# Amino acids and other polar metabolites of human 8988T pancreatic cancer cells (positive-ion HILIC LC-MS)

8988T is a human pancreatic ductal adenocarcinoma cell line. Here the cells were treated for 3 hours with methyl acetate, a vehicle, in DMEM with dialyzed serum. They were then extracted in cold 80% methanol. Polar metabolites were measured by HILIC LC-MS in positive-ion mode.

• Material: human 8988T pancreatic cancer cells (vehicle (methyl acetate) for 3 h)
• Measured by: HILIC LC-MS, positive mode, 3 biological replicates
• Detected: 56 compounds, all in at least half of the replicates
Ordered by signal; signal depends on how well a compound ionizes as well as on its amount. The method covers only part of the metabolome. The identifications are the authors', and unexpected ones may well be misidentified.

{"Rank": 1, "Compound": "Phosphorylcholine"}
{"Rank": 2, "Compound": "Glutamine"}
{"Rank": 3, "Compound": "Leucine"}
{"Rank": 4, "Compound": "Isoleucine"}
{"Rank": 5, "Compound": "Phenylalanine"}
{"Rank": 6, "Compound": "Valine"}
{"Rank": 7, "Compound": "Proline"}
{"Rank": 8, "Compound": "Methionine"}
{"Rank": 9, "Compound": "Histidine"}
{"Rank": 10, "Compound": "Nicotinamide"}
{"Rank": 11, "Compound": "Glutamic acid"}
{"Rank": 12, "Compound": "Tyrosine"}
{"Rank": 13, "Compound": "Creatine"}
{"Rank": 14, "Compound": "Choline"}
{"Rank": 15, "Compound": "Pantothenic acid"}
{"Rank": 16, "Compound": "Lysine"}
{"Rank": 17, "Compound": "Tryptophan"}
{"Rank": 18, "Compound": "Serine"}
{"Rank": 19, "Compound": "Betaine"}
{"Rank": 20, "Compound": "Adenosine"}
{"Rank": 21, "Compound": "Carnitine"}
{"Rank": 22, "Compound": "Adenine"}
{"Rank": 23, "Compound": "Glycine"}
{"Rank": 24, "Compound": "Glutathione disulfide"}
{"Rank": 25, "Compound": "Acetylcarnitine"}
{"Rank": 26, "Compound": "Alanine"}
{"Rank": 27, "Compound": "Sarcosine"}
{"Rank": 28, "Compound": "Creatinine"}
{"Rank": 29, "Compound": "N-Acetylalanine"}
{"Rank": 30, "Compound": "CAR 4:0"}
{"Rank": 31, "Compound": "5'-Methylthioadenosine"}
{"Rank": 32, "Compound": "CAR 3:0"}
{"Rank": 33, "Compound": "NAD+"}
{"Rank": 34, "Compound": "N-Acetylglutamic acid"}
{"Rank": 35, "Compound": "4-Hydroxyproline"}
{"Rank": 36, "Compound": "S-Adenosylmethionine"}
{"Rank": 37, "Compound": "Citrulline"}
{"Rank": 38, "Compound": "N-Acetylmethionine"}
{"Rank": 39, "Compound": "Hypotaurine"}
{"Rank": 40, "Compound": "N6-Acetyllysine"}
{"Rank": 41, "Compound": "Asparagine"}
{"Rank": 42, "Compound": "AMP"}
{"Rank": 43, "Compound": "UDP-N-acetylglucosamine"}
{"Rank": 44, "Compound": "Guanidoacetic acid"}
{"Rank": 45, "Compound": "Guanosine"}
{"Rank": 46, "Compound": "Cytidine"}
{"Rank": 47, "Compound": "N-Acetylcysteine"}
{"Rank": 48, "Compound": "Kynurenine"}
{"Rank": 49, "Compound": "Inosine"}
{"Rank": 50, "Compound": "Folic acid"}
{"Rank": 51, "Compound": "Cystathionine"}
{"Rank": 52, "Compound": "Uracil"}
{"Rank": 53, "Compound": "N-Acetylornithine"}
{"Rank": 54, "Compound": "UDP"}
{"Rank": 55, "Compound": "CMP"}
{"Rank": 56, "Compound": "CAR 5:0"}

Phosphocholine and glutamine lead the list, followed by essential amino acids such as leucine, isoleucine, phenylalanine and valine, which the cells take up from the medium. Creatine, choline, carnitine and short-chain acylcarnitines are also detected. Positive-mode intensities depend strongly on ionization efficiency, so ranks are only approximate.